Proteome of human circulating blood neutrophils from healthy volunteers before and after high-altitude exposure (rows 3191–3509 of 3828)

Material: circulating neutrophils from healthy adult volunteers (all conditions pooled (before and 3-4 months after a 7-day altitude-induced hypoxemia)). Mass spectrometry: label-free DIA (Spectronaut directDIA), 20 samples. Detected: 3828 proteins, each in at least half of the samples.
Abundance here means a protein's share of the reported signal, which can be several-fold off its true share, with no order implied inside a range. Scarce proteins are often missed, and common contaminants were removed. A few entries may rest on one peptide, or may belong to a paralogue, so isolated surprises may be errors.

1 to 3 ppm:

| symbol | protein name |
| --- | --- |
| GDE1 | Glycerophosphodiester phosphodiesterase 1 |

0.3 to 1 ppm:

| gene name | protein |
| --- | --- |
| AASDHPPT | L-aminoadipate-semialdehyde dehydrogenase-phosphopantetheinyl transferase |
| ABCA13 | ATP-binding cassette sub-family A member 13 |
| ABCB10 | ATP-binding cassette sub-family B member 10, mitochondrial |
| ABHD11 | sn-1-specific diacylglycerol lipase ABHD11 |
| ACOT7 | Cytosolic acyl coenzyme A thioester hydrolase |
| ACOX3 | Peroxisomal acyl-coenzyme A oxidase 3 |
| ACTN3 | Alpha-actinin-3 |
| ADAM9 | Disintegrin and metalloproteinase domain-containing protein 9 |
| ADAP1/ADAP2 | Arf-GAP with dual PH domain-containing protein 1 |
| ADH6 | Alcohol dehydrogenase 6 |
| ADO | 2-aminoethanethiol dioxygenase |
| AKAP8 | A-kinase anchor protein 8 |
| AKNA | Microtubule organization protein AKNA |
| AKR1B1 | Aldo-keto reductase family 1 member B1 |
| AKTIP | AKT-interacting protein |
| ALG3 | Dol-P-Man:Man(5)GlcNAc(2)-PP-Dol alpha-1,3-mannosyltransferase |
| ALG6 | Dolichyl pyrophosphate Man9GlcNAc2 alpha-1,3-glucosyltransferase |
| ANKRD13D | Ankyrin repeat domain-containing protein 13D |
| ANKS1A | Ankyrin repeat and SAM domain-containing protein 1A |
| AOAH | Acyloxyacyl hydrolase |
| AP4B1 | AP-4 complex subunit beta-1 |
| AP4S1 | AP-4 complex subunit sigma-1 |
| APH1A | Gamma-secretase subunit APH-1A |
| APH1B | Gamma-secretase subunit APH-1B |
| APP | Amyloid-beta precursor protein |
| ARID1A | AT-rich interactive domain-containing protein 1A |
| ARIH1 | E3 ubiquitin-protein ligase ARIH1 |
| ASH2L | Set1/Ash2 histone methyltransferase complex subunit ASH2 |
| ATG4C | Cysteine protease ATG4C |
| BET1 | BET1 homolog |
| BLOC1S5 | Biogenesis of lysosome-related organelles complex 1 subunit 5 |
| BLOC1S6 | Biogenesis of lysosome-related organelles complex 1 subunit 6 |
| BRD3 | Bromodomain-containing protein 3 |
| BRIX1 | Ribosome biogenesis protein BRX1 homolog |
| BTF3 | Transcription factor BTF3 |
| C11orf98 | Uncharacterized protein C11orf98 |
| C1RL | Complement C1r subcomponent-like protein |
| C2CD2L | Phospholipid transfer protein C2CD2L |
| C6orf120 | UPF0669 protein C6orf120 |
| C7orf25 | UPF0415 protein C7orf25 |
| CALCOCO2 | Calcium-binding and coiled-coil domain-containing protein 2 |
| CARS2 | Probable cysteine--tRNA ligase, mitochondrial |
| CCDC43 | Coiled-coil domain-containing protein 43 |
| CCDC47 | PAT complex subunit CCDC47 |
| CCDC9 | Coiled-coil domain-containing protein 9 |
| CCNDBP1 | Cyclin-D1-binding protein 1 |
| CCNY | Cyclin-Y |
| CCZ1B/CCZ1 | Vacuolar fusion protein CCZ1 homolog B |
| CD9 | CD9 antigen |
| CDC73 | Parafibromin |
| CEACAM21 | Cell adhesion molecule CEACAM21 |
| CEP97 | Centrosomal protein of 97 kDa |
| CHAMP1 | Chromosome alignment-maintaining phosphoprotein 1 |
| CISD1 | CDGSH iron-sulfur domain-containing protein 1 |
| CLASP1 | CLIP-associating protein 1 |
| CLEC2B | C-type lectin domain family 2 member B |
| CLN3 | Battenin |
| CLU | Clusterin |
| CMIP | C-Maf-inducing protein |
| CNOT7 | CCR4-NOT transcription complex subunit 7 |
| CNOT9 | CCR4-NOT transcription complex subunit 9 |
| COG3 | Conserved oligomeric Golgi complex subunit 3 |
| COMMD1 | COMM domain-containing protein 1 |
| COX7A2 | Cytochrome c oxidase subunit 7A2, mitochondrial |
| CPSF2 | Cleavage and polyadenylation specificity factor subunit 2 |
| CPSF4 | Cleavage and polyadenylation specificity factor subunit 4 |
| CRAT | Carnitine O-acetyltransferase |
| CRELD2 | Protein disulfide isomerase CRELD2 |
| CRK | Adapter molecule crk |
| CST7 | Cystatin-F |
| CYB561D2 | Transmembrane reductase CYB561D2 |
| DAP | Death-associated protein 1 |
| DCAF17 | DDB1- and CUL4-associated factor 17 |
| DGAT2 | Diacylglycerol O-acyltransferase 2 |
| DMXL2 | DmX-like protein 2 |
| DNAJC17 | DnaJ homolog subfamily C member 17 |
| DOK2 | Docking protein 2 |
| DPAGT1 | UDP-N-acetylglucosamine--dolichyl-phosphate N-acetylglucosaminephosphotransferase |
| DYRK1A | Dual specificity tyrosine-phosphorylation-regulated kinase 1A |
| ENOSF1 | Mitochondrial enolase superfamily member 1 |
| ERG28 | Ergosterol biosynthetic protein 28 homolog |
| ERGIC2 | Endoplasmic reticulum-Golgi intermediate compartment protein 2 |
| ERGIC3 | Endoplasmic reticulum-Golgi intermediate compartment protein 3 |
| EXOSC8 | Exosome complex component RRP43 |
| EXOSC9 | Exosome complex component RRP45 |
| F13A1 | Coagulation factor XIII A chain |
| FAF1 | FAS-associated factor 1 |
| FAM76B | Protein FAM76B |
| FAM98A | Protein FAM98A |
| FAS | Tumor necrosis factor receptor superfamily member 6 |
| FBXL20 | F-box/LRR-repeat protein 20 |
| FCGR1A | High affinity immunoglobulin gamma Fc receptor I |
| FCSK | L-fucose kinase |
| FHOD1 | FH1/FH2 domain-containing protein 1 |
| FMR1 | Fragile X messenger ribonucleoprotein 1 |
| FNIP1 | Folliculin-interacting protein 1 |
| FXR1 | RNA-binding protein FXR1 |
| GAB2 | GRB2-associated-binding protein 2 |
| GALNT3 | Polypeptide N-acetylgalactosaminyltransferase 3 |
| GAS7 | Growth arrest-specific protein 7 |
| GC | Vitamin D-binding protein |
| GCDH | Glutaryl-CoA dehydrogenase, mitochondrial |
| GDPGP1 | GDP-D-glucose phosphorylase 1 |
| GET4 | Golgi to ER traffic protein 4 homolog |
| GID8 | Glucose-induced degradation protein 8 homolog |
| GMEB2 | Glucocorticoid modulatory element-binding protein 2 |
| GSTZ1 | Maleylacetoacetate isomerase |
| GTF2F2 | General transcription factor IIF subunit 2 |
| H2BC11 | Histone H2B type 1-J |
| HAAO | 3-hydroxyanthranilate 3,4-dioxygenase |
| HCAR3 | Hydroxycarboxylic acid receptor 3 |
| HDDC3 | Guanosine-3',5'-bis(diphosphate) 3'-pyrophosphohydrolase MESH1 |
| HECTD1 | E3 ubiquitin-protein ligase HECTD1 |
| HIP1R | Huntingtin-interacting protein 1-related protein |
| HMSD | Serpin-like protein HMSD |
| HYI | Putative hydroxypyruvate isomerase |
| IDE | Insulin-degrading enzyme |
| IGHG2 | Immunoglobulin heavy constant gamma 2 |
| IL18R1 | Interleukin-18 receptor 1 |
| INHBA | Inhibin beta A chain |
| IPO11 | Importin-11 |
| IRF3 | Interferon regulatory factor 3 |
| IRF9 | Interferon regulatory factor 9 |
| ITGA9 | Integrin alpha-9 |
| ITIH4 | Inter-alpha-trypsin inhibitor heavy chain H4 |
| IVNS1ABP | Influenza virus NS1A-binding protein |
| KCMF1 | E3 ubiquitin-protein ligase KCMF1 |
| KDM1A | Lysine-specific histone demethylase 1A |
| KIF13B | Kinesin-like protein KIF13B |
| LDAH | Lipid droplet-associated hydrolase |
| LEPROT | Leptin receptor gene-related protein |
| LGALS3BP | Galectin-3-binding protein |
| LILRA5 | Leukocyte immunoglobulin-like receptor subfamily A member 5 |
| LIMK2 | LIM domain kinase 2 |
| LMBR1L/LMBR1 | Protein LMBR1L |
| LMF2 | Lipase maturation factor 2 |
| LRMDA | Leucine-rich melanocyte differentiation-associated protein |
| LRPAP1 | Alpha-2-macroglobulin receptor-associated protein |
| MAGOH | Protein mago nashi homolog |
| MAN2B2 | Epididymis-specific alpha-mannosidase |
| MCEE | Methylmalonyl-CoA epimerase, mitochondrial |
| MCL1 | Induced myeloid leukemia cell differentiation protein Mcl-1 |
| MGMT | Methylated-DNA--protein-cysteine methyltransferase |
| MIA3 | Transport and Golgi organization protein 1 homolog |
| MKNK1 | MAP kinase-interacting serine/threonine-protein kinase 1 |
| MLF2 | Myeloid leukemia factor 2 |
| MMS19 | MMS19 nucleotide excision repair protein homolog |
| MON2 | Protein MON2 homolog |
| MRPL12 | Large ribosomal subunit protein bL12m |
| MSH6 | DNA mismatch repair protein Msh6 |
| MSRB3 | Methionine-R-sulfoxide reductase B3 |
| MT-CO3 | Cytochrome c oxidase subunit 3 |
| MTM1 | Myotubularin |
| MTREX | Exosome RNA helicase MTR4 |
| MVB12B | Multivesicular body subunit 12B |
| MYL1/MYL3 | Myosin light chain 1/3, skeletal muscle isoform |
| NBR1 | Next to BRCA1 gene 1 protein |
| NDC1 | Nucleoporin NDC1 |
| NDUFA12 | NADH dehydrogenase [ubiquinone] 1 alpha subcomplex subunit 12 |
| NDUFA7 | NADH dehydrogenase [ubiquinone] 1 alpha subcomplex subunit 7 |
| NDUFB11 | NADH dehydrogenase [ubiquinone] 1 beta subcomplex subunit 11, mitochondrial |
| NDUFC2 | NADH dehydrogenase [ubiquinone] 1 subunit C2 |
| NDUFS2 | NADH dehydrogenase [ubiquinone] iron-sulfur protein 2, mitochondrial |
| NDUFS6 | NADH dehydrogenase [ubiquinone] iron-sulfur protein 6, mitochondrial |
| NDUFS7 | NADH dehydrogenase [ubiquinone] iron-sulfur protein 7, mitochondrial |
| NELFE | Negative elongation factor E |
| NKIRAS2 | NF-kappa-B inhibitor-interacting Ras-like protein 2 |
| NR2C2 | Nuclear receptor subfamily 2 group C member 2 |
| NSUN5 | 28S rRNA (cytosine-C(5))-methyltransferase |
| NTPCR | Cancer-related nucleoside-triphosphatase |
| NUAK1 | NUAK family SNF1-like kinase 1 |
| NUB1 | NEDD8 ultimate buster 1 |
| NUDT1 | Oxidized purine nucleoside triphosphate hydrolase |
| NUDT19 | Acyl-coenzyme A diphosphatase NUDT19 |
| NUP35 | Nucleoporin NUP35 |
| NUP37 | Nucleoporin Nup37 |
| OAS1 | 2'-5'-oligoadenylate synthase 1 |
| OASL | 2'-5'-oligoadenylate synthase-like protein |
| ORC4 | Origin recognition complex subunit 4 |
| OTUD6B | Deubiquitinase OTUD6B |
| PAAF1 | Proteasomal ATPase-associated factor 1 |
| PAIP1 | Polyadenylate-binding protein-interacting protein 1 |
| PANK2 | Pantothenate kinase 2, mitochondrial |
| PATL1 | Protein PAT1 homolog 1 |
| PCIF1 | mRNA (2'-O-methyladenosine-N(6)-)-methyltransferase |
| PDP1 | [Pyruvate dehydrogenase [acetyl-transferring]]-phosphatase 1, mitochondrial |
| PDXDC1 | Pyridoxal-dependent decarboxylase domain-containing protein 1 |
| PELP1 | Proline-, glutamic acid- and leucine-rich protein 1 |
| PHF2/PHF8 | Lysine-specific demethylase PHF2 |
| PICK1 | PRKCA-binding protein |
| PIK3R5 | Phosphoinositide 3-kinase regulatory subunit 5 |
| PLCB3 | 1-phosphatidylinositol 4,5-bisphosphate phosphodiesterase beta-3 |
| PLD4 | 5'-3' exonuclease PLD4 |
| PLOD1 | Procollagen-lysine,2-oxoglutarate 5-dioxygenase 1 |
| PM20D2 | Xaa-Arg dipeptidase |
| PNPLA2 | Patatin-like phospholipase domain-containing protein 2 |
| POLR2E | DNA-directed RNA polymerases I, II, and III subunit RPABC1 |
| POU2F2/POU2F1 | POU domain, class 2, transcription factor 2 |
| PPCDC | Phosphopantothenoylcysteine decarboxylase |
| PPFIA1 | Liprin-alpha-1 |
| PPIE | Peptidyl-prolyl cis-trans isomerase E |
| PPM1H | Protein phosphatase 1H |
| PPP2R5E | Serine/threonine-protein phosphatase 2A 56 kDa regulatory subunit epsilon isoform |
| PPP4R2 | Serine/threonine-protein phosphatase 4 regulatory subunit 2 |
| PPP6R2 | Serine/threonine-protein phosphatase 6 regulatory subunit 2 |
| PRPF3 | U4/U6 small nuclear ribonucleoprotein Prp3 |
| PRPF38B | Pre-mRNA-splicing factor 38B |
| PTEN | Phosphatidylinositol 3,4,5-trisphosphate 3-phosphatase and dual-specificity protein phosphatase PTEN |
| PTMS | Parathymosin |
| PTRHD1 | Putative peptidyl-tRNA hydrolase PTRHD1 |
| RAB34 | Ras-related protein Rab-34 |
| RAB6B | Ras-related protein Rab-6B |
| RABEP1 | Rab GTPase-binding effector protein 1 |
| RABGGTB | Geranylgeranyl transferase type-2 subunit beta |
| RBM26 | RNA-binding protein 26 |
| RBM42 | RNA-binding protein 42 |
| REEP4 | Receptor expression-enhancing protein 4 |
| RFC3 | Replication factor C subunit 3 |
| RGL2 | Ral guanine nucleotide dissociation stimulator-like 2 |
| RHOB | Rho-related GTP-binding protein RhoB |
| RIMOC1 | RAB7A-interacting MON1-CCZ1 complex subunit 1 |
| RIN2 | Ras and Rab interactor 2 |
| RINL | Ras and Rab interactor-like protein |
| RIT1 | GTP-binding protein Rit1 |
| RNF146 | E3 ubiquitin-protein ligase RNF146 |
| RNF40 | E3 ubiquitin-protein ligase BRE1B |
| SAP30L | Histone deacetylase complex subunit SAP30L |
| SCAF11 | Protein SCAF11 |
| SDR39U1 | Epimerase family protein SDR39U1 |
| SEC24A | Protein transport protein Sec24A |
| SELENOO | Protein adenylyltransferase SelO, mitochondrial |
| SELPLG | P-selectin glycoprotein ligand 1 |
| SERPINB11 | Serpin B11 |
| SGPL1 | Sphingosine-1-phosphate lyase 1 |
| SHFL | Shiftless antiviral inhibitor of ribosomal frameshifting protein |
| SHMT2 | Serine hydroxymethyltransferase, mitochondrial |
| SIGLEC7 | Sialic acid-binding Ig-like lectin 7 |
| SIK3 | Serine/threonine-protein kinase SIK3 |
| SIPA1L1 | Signal-induced proliferation-associated 1-like protein 1 |
| SIRT2 | NAD-dependent protein deacetylase sirtuin-2 |
| SLC15A3 | Solute carrier family 15 member 3 |
| SLC25A35 | Solute carrier family 25 member 35 |
| SLC35F6 | Solute carrier family 35 member F6 |
| SLC67A1 | Solute carrier family 67 member A1 |
| SLC9A6 | Sodium/hydrogen exchanger 6 |
| SMAD4 | Mothers against decapentaplegic homolog 4 |
| SMDT1 | Essential MCU regulator, mitochondrial |
| SNTB2 | Beta-2-syntrophin |
| SNX11 | Sorting nexin-11 |
| SOAT1 | Sterol O-acyltransferase 1 |
| SP2 | Transcription factor Sp2 |
| SRGAP2 | SLIT-ROBO Rho GTPase-activating protein 2 |
| SRSF5 | Serine/arginine-rich splicing factor 5 |
| STARD3NL | STARD3 N-terminal-like protein |
| STX16 | Syntaxin-16 |
| STX18 | Syntaxin-18 |
| SUMF2 | Inactive C-alpha-formylglycine-generating enzyme 2 |
| SYNE3 | Nesprin-3 |
| TAB2 | TGF-beta-activated kinase 1 and MAP3K7-binding protein 2 |
| TACC1 | Transforming acidic coiled-coil-containing protein 1 |
| TAOK1 | Serine/threonine-protein kinase TAO1 |
| TAPT1 | Transmembrane anterior posterior transformation protein 1 homolog |
| TBC1D10B | TBC1 domain family member 10B |
| TBCD | Tubulin-specific chaperone D |
| TBCE | Tubulin-specific chaperone E |
| TCEA1/TCEA2 | Transcription elongation factor A protein 1 |
| TERF2IP | Telomeric repeat-binding factor 2-interacting protein 1 |
| TEX2 | Testis-expressed protein 2 |
| TGOLN2 | Trans-Golgi network integral membrane protein 2 |
| THEM6 | Protein THEM6 |
| THOC6 | THO complex subunit 6 |
| TIMM44 | Mitochondrial import inner membrane translocase subunit TIM44 |
| TIMM50 | Mitochondrial import inner membrane translocase subunit TIM50 |
| TIMM9 | Mitochondrial import inner membrane translocase subunit Tim9 |
| TMEM160 | Transmembrane protein 160 |
| TMEM254 | Transmembrane protein 254 |
| TMEM70 | Transmembrane protein 70, mitochondrial |
| TNFSF10 | Tumor necrosis factor ligand superfamily member 10 |
| TNFSF12/TNFSF13 | Tumor necrosis factor ligand superfamily member 12 |
| TOMM34 | Mitochondrial import receptor subunit TOM34 |
| TRAM1 | Translocating chain-associated membrane protein 1 |
| TRAPPC10 | Trafficking protein particle complex subunit 10 |
| TRAPPC14 | Trafficking protein particle complex subunit 14 |
| TRIM4 | E3 ubiquitin-protein ligase TRIM4 |
| TRIM56 | E3 ubiquitin-protein ligase TRIM56 |
| TRIP13 | Pachytene checkpoint protein 2 homolog |
| TRPM2 | Transient receptor potential cation channel subfamily M member 2 |
| TSPAN2 | Tetraspanin-2 |
| TUT7 | Terminal uridylyltransferase 7 |
| UBAC1 | Ubiquitin-associated domain-containing protein 1 |
| UBE2O | (E3-independent) E2 ubiquitin-conjugating enzyme |
| UBE2Z | Ubiquitin-conjugating enzyme E2 Z |
| UBE4A | Ubiquitin conjugation factor E4 A |
| UBL3 | Ubiquitin-like protein 3 |
| UBL4A | Ubiquitin-like protein 4A |
| UBR1 | E3 ubiquitin-protein ligase UBR1 |
| UNC119B/UNC119 | Protein unc-119 homolog B |
| UPF2 | Regulator of nonsense transcripts 2 |
| UQCR11 | Cytochrome b-c1 complex subunit 10 |
| USP32 | Ubiquitin carboxyl-terminal hydrolase 32 |
| VEZF1 | Vascular endothelial zinc finger 1 |
| VMA12 | Vacuolar ATPase assembly protein VMA12 |
| VPS53 | Vacuolar protein sorting-associated protein 53 homolog |
| VSIG10L2 | V-set and immunoglobulin domain-containing protein 10-like 2 |
| WASHC2C | WASH complex subunit 2C |
| WDR91 | WD repeat-containing protein 91 |
| WLS | Protein wntless homolog |
| WWP2 | NEDD4-like E3 ubiquitin-protein ligase WWP2 |
| XRCC4 | DNA repair protein XRCC4 |
| YLPM1 | YLP motif-containing protein 1 |
| ZBED1 | E3 SUMO-protein ligase ZBED1 |
| ZBTB7B | Zinc finger and BTB domain-containing protein 7B |
| ZDHHC3 | Palmitoyltransferase ZDHHC3 |
| ZFP91 | E3 ubiquitin-protein ligase ZFP91 |
| ZFR | Zinc finger RNA-binding protein |
| ZMAT2 | Zinc finger matrin-type protein 2 |
| ZNF260 | Zinc finger protein 260 |
| ZNF706 | Zinc finger protein 706 |